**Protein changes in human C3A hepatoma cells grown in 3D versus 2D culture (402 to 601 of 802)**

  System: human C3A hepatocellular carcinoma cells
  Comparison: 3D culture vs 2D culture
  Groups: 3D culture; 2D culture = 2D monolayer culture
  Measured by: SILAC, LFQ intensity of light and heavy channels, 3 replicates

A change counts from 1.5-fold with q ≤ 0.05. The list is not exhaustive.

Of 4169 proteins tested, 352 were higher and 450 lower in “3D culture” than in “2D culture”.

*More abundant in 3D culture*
ATRN [O75882]: 1.8x, q=0.04; RFC2 [P35250]: 1.8x, q=0.008; MT1X/MT2A/MT1G/… [P80297]: 1.8x, q=0.01; SMARCC1 [Q92922]: 1.8x, q=0.004; H3C15 [Q71DI3]: 1.8x, q=0.005; SLC16A3 [O15427]: 1.8x, q=0.005; CXADR [P78310]: 1.8x, q=0.004; H2AC6 [Q93077]: 1.8x, q=0.004; ITGB1 [P05556]: 1.8x, q=0.005; ANXA2/ANXA2P2 [P07355]: 1.8x, q=0.01.
ACSL3 [O95573]: 1.8x, q=0.004; CCDC9B [Q6ZUT6]: 1.8x, q=0.006; TMEM181 [Q9P2C4]: 1.8x, q=0.02; LBR [Q14739]: 1.8x, q=0.005; SPOUT1 [Q5T280]: 1.8x, q=0.01; AHCYL1/AHCYL2 [O43865]: 1.7x, q=0.02; ENPP1 [P22413]: 1.7x, q=0.005; EPB41L5 [Q9HCM4]: 1.7x, q=0.004; SMC1A [Q14683]: 1.7x, q=0.005; POGLUT3 [Q7Z4H8]: 1.7x, q=0.008.
ALKBH5 [Q6P6C2]: 1.7x, q=0.01; HSPA12A [O43301]: 1.7x, q=0.004; MYO1E [Q12965]: 1.7x, q=0.004; HNRNPH3 [P31942]: 1.7x, q=0.005; SLC4A1AP [Q9BWU0]: 1.7x, q=0.004; KDM1A [O60341]: 1.7x, q=0.005; ZMYND8 [Q9ULU4]: 1.7x, q=0.01; RNF114 [Q9Y508]: 1.7x, q=0.02; PPP1R14B [Q96C90]: 1.7x, q=0.02; FRG1 [Q14331]: 1.7x, q=0.02.
PGM1 [P36871]: 1.7x, q=0.004; SMC3 [Q9UQE7]: 1.7x, q=0.004; NT5C3A [Q9H0P0]: 1.7x, q=0.01; HSP90B1 [P14625]: 1.7x, q=0.006; HAT1 [O14929]: 1.7x, q=0.005; GPI [P06744]: 1.7x, q=0.004; PNKP [Q96T60]: 1.7x, q=0.01; YJU2 [Q9BW85]: 1.7x, q=0.009; HSPA5 [P11021]: 1.7x, q=0.007; METTL3 [Q86U44]: 1.7x, q=0.008.
SIN3A [Q96ST3]: 1.7x, q=0.01; SMARCA2 [P51531]: 1.7x, q=0.009; RHOB [P62745]: 1.7x, q=0.006; DDX3Y [O15523]: 1.7x, q=0.005; RFC1 [P35251]: 1.7x, q=0.009; ASGR2 [P07307]: 1.7x, q=0.005; WRNIP1 [Q96S55]: 1.7x, q=0.006; GSTP1 [P09211]: 1.7x, q=0.02; PHIP [Q8WWQ0]: 1.7x, q=0.02; H1-4/H1-3 [P10412]: 1.7x, q=0.005.
PLOD1 [Q02809]: 1.7x, q=0.004; USP48 [Q86UV5]: 1.7x, q=0.005; AIP [O00170]: 1.7x, q=0.005; GNE [Q9Y223]: 1.6x, q=0.006; SMCHD1 [A6NHR9]: 1.6x, q=0.005; FKBP8 [Q14318]: 1.6x, q=0.006; RAD21 [O60216]: 1.6x, q=0.01; INPP5F [Q9Y2H2]: 1.6x, q=0.01; TPD52 [P55327]: 1.6x, q=0.03; ADD3 [Q9UEY8]: 1.6x, q=0.005.
MDN1 [Q9NU22]: 1.6x, q=0.005; BRD3 [Q15059]: 1.6x, q=0.02; NUDCD1 [Q96RS6]: 1.6x, q=0.02; PATL1 [Q86TB9]: 1.6x, q=0.01; PDS5B [Q9NTI5]: 1.6x, q=0.005; PRCC [Q92733]: 1.6x, q=0.005; CDC42SE2 [Q9NRR3]: 1.6x, q=0.03; RABL6 [Q3YEC7]: 1.6x, q=0.01; LRP1 [Q07954]: 1.6x, q=0.005; ASMTL [O95671]: 1.6x, q=0.01.
PSIP1 [O75475]: 1.6x, q=0.01; CDC42EP4 [Q9H3Q1]: 1.6x, q=0.02; ENPP3 [O14638]: 1.6x, q=0.005; EMG1 [Q92979]: 1.6x, q=0.005; LAMB2 [P55268]: 1.6x, q=0.02; RCOR1 [Q9UKL0]: 1.6x, q=0.006; ERMP1 [Q7Z2K6]: 1.6x, q=0.009; ARHGAP18 [Q8N392]: 1.6x, q=0.005; ZCCHC3 [Q9NUD5]: 1.6x, q=0.007; HERPUD1 [Q15011]: 1.6x, q=0.01.
MIF [P14174]: 1.6x, q=0.005; PPP6R2 [O75170]: 1.6x, q=0.01; PKP4 [Q99569]: 1.6x, q=0.005; PRPSAP1 [Q14558]: 1.6x, q=0.006; RIOK3 [O14730]: 1.6x, q=0.03; A1CF [Q9NQ94]: 1.6x, q=0.005; RPS6KA3 [P51812]: 1.6x, q=0.005; ZBED1 [O96006]: 1.6x, q=0.01; DCPS [Q96C86]: 1.6x, q=0.006; MAEA [Q7L5Y9]: 1.6x, q=0.02.
METTL1 [Q9UBP6]: 1.6x, q=0.005; ITGA1 [P56199]: 1.6x, q=0.005; DNAJC3 [Q13217]: 1.6x, q=0.009; ADD1 [P35611]: 1.6x, q=0.005; H3-7 [Q5TEC6]: 1.6x, q=0.005; PAPSS2 [O95340]: 1.6x, q=0.02; OPTN [Q96CV9]: 1.6x, q=0.01; SUN2 [Q9UH99]: 1.6x, q=0.005; NLN [Q9BYT8]: 1.6x, q=0.005; USP4 [Q13107]: 1.6x, q=0.01.

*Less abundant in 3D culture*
LONP2 [Q86WA8]: 1.8x, q=0.02; GGT1/GGT3P/GGT2P [P19440]: 1.8x, q=0.004; CAT [P04040]: 1.8x, q=0.005; TOM1 [O60784]: 1.8x, q=0.03; GSTK1 [Q9Y2Q3]: 1.8x, q=0.004; QPRT [Q15274]: 1.8x, q=0.005; ITGB4 [P16144]: 1.8x, q=0.009; TIMM13 [Q9Y5L4]: 1.8x, q=0.004; RRAGC/RRAGD [Q9HB90]: 1.8x, q=0.006; CLPTM1 [O96005]: 1.8x, q=0.01; SCARB2 [Q14108]: 1.8x, q=0.004; CPT2 [P23786]: 1.8x, q=0.004; AK1 [P00568]: 1.8x, q=0.009.
TFG [Q92734]: 1.8x, q=0.008; PRR14L [Q5THK1]: 1.8x, q=0.008; FMO5 [P49326]: 1.8x, q=0.01; TOR1B [O14657]: 1.8x, q=0.04; NEK9 [Q8TD19]: 1.8x, q=0.005; AGPAT3 [Q9NRZ7]: 1.8x, q=0.009; PITRM1 [Q5JRX3]: 1.8x, q=0.004; OGDH [Q02218]: 1.8x, q=0.004; RETREG3 [Q86VR2]: 1.8x, q=0.007; SCO2 [O43819]: 1.8x, q=0.007; GIPC2 [Q8TF65]: 1.8x, q=0.007; CDH1 [P12830]: 1.8x, q=0.005; CHP1 [Q99653]: 1.8x, q=0.02.
SPATA20 [Q8TB22]: 1.8x, q=0.008; TPP1 [O14773]: 1.8x, q=0.005; CORO1B [Q9BR76]: 1.8x, q=0.004; FAM169A [Q9Y6X4]: 1.8x, q=0.004; TYMP [P19971]: 1.8x, q=0.005; TRPV2 [Q9Y5S1]: 1.8x, q=0.01; ADH6 [P28332]: 1.8x, q=0.006; SPR [P35270]: 1.8x, q=0.005; RABIF [P47224]: 1.8x, q=0.005; FRMD8 [Q9BZ67]: 1.8x, q=0.02; CDC42BPB [Q9Y5S2]: 1.8x, q=0.004; DECR1 [Q16698]: 1.8x, q=0.004; CAPG [P40121]: 1.8x, q=0.01.
SIAE [Q9HAT2]: 1.8x, q=0.01; ABHD16A [O95870]: 1.8x, q=0.007; FN3K [Q9H479]: 1.8x, q=0.004; LAD1 [O00515]: 1.8x, q=0.004; CHMP4A [Q9BY43]: 1.8x, q=0.02; NDUFA4 [O00483]: 1.8x, q=0.005; DNAJB12 [Q9NXW2]: 1.8x, q=0.04; VPS33A [Q96AX1]: 1.8x, q=0.008; SURF1 [Q15526]: 1.8x, q=0.006; DUSP3 [P51452]: 1.7x, q=0.005; TAP1 [Q03518]: 1.7x, q=0.04; SNX27 [Q96L92]: 1.7x, q=0.01; DCAF8 [Q5TAQ9]: 1.7x, q=0.01.
TOLLIP [Q9H0E2]: 1.7x, q=0.005; AK3 [Q9UIJ7]: 1.7x, q=0.005; ARMCX3 [Q9UH62]: 1.7x, q=0.02; MAOB [P27338]: 1.7x, q=0.004; SUCLG2 [Q96I99]: 1.7x, q=0.004; ATP6AP1 [Q15904]: 1.7x, q=0.007; TUBB3 [Q13509]: 1.7x, q=0.006; UQCC4 [Q4G0I0]: 1.7x, q=0.01; PON2 [Q15165]: 1.7x, q=0.004; ALDH2 [P05091]: 1.7x, q=0.006; ECHS1 [P30084]: 1.7x, q=0.004; ALDH1A1 [P00352]: 1.7x, q=0.005; AMT [P48728]: 1.7x, q=0.004.
GSTZ1 [O43708]: 1.7x, q=0.006; REEP5 [Q00765]: 1.7x, q=0.008; ARL6IP5 [O75915]: 1.7x, q=0.01; ARSB [P15848]: 1.7x, q=0.006; XPNPEP3 [Q9NQH7]: 1.7x, q=0.01; LAMP2 [P13473]: 1.7x, q=0.005; CHDH [Q8NE62]: 1.7x, q=0.004; ACAD11 [Q709F0]: 1.7x, q=0.005; CAPNS1 [P04632]: 1.7x, q=0.01; SULT1A2 [P50226]: 1.7x, q=0.005; GFM2 [Q969S9]: 1.7x, q=0.005; CLGN [O14967]: 1.7x, q=0.005; GOSR2 [O14653]: 1.7x, q=0.005.
TMEM177 [Q53S58]: 1.7x, q=0.03; HADHB [P55084]: 1.7x, q=0.004; FAHD2A/FAHD2B [Q96GK7]: 1.7x, q=0.004; DLD [P09622]: 1.7x, q=0.004; CMC1 [Q7Z7K0]: 1.7x, q=0.005; HEATR5B [Q9P2D3]: 1.7x, q=0.01; MARCHF5 [Q9NX47]: 1.7x, q=0.01; LAMTOR3 [Q9UHA4]: 1.7x, q=0.009; RTCA [O00442]: 1.7x, q=0.005; HIP1R [O75146]: 1.7x, q=0.008; YIPF3 [Q9GZM5]: 1.7x, q=0.02; PMPCA [Q10713]: 1.7x, q=0.005; CSRP1 [P21291]: 1.7x, q=0.005.
DHRS4 [Q9BTZ2]: 1.7x, q=0.008; DHCR24 [Q15392]: 1.7x, q=0.005; TACC2 [O95359]: 1.7x, q=0.03; IVD [P26440]: 1.7x, q=0.005; FCGRT [P55899]: 1.7x, q=0.02; PRDX5 [P30044]: 1.7x, q=0.005; HTRA2 [O43464]: 1.7x, q=0.006; APTX [Q7Z2E3]: 1.7x, q=0.01; SULT2A1 [Q06520]: 1.7x, q=0.005.